FAN1, FANCD2/FANCI-associated nuclease 1, Xenopus laevis

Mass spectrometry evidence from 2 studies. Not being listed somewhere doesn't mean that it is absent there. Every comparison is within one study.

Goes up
* sperm chromatin re-isolated from Xenopus laevis egg extract | UV-C irradiated DNA vs untreated DNA | 9.9x (n=4)
* chromatin-bound proteins from sperm chromatin incubated in Xenopus laevis egg extract | UV-C (2000 J/m2) treated vs untreated sperm chromatin, both in mock-depleted extract | 3.7x (n=4)

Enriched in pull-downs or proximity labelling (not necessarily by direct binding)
* antibody pull-downs from Xenopus laevis egg extract | SCAI-N antibody pull-down vs control IgG | quantified only in SCAI-N (n=4)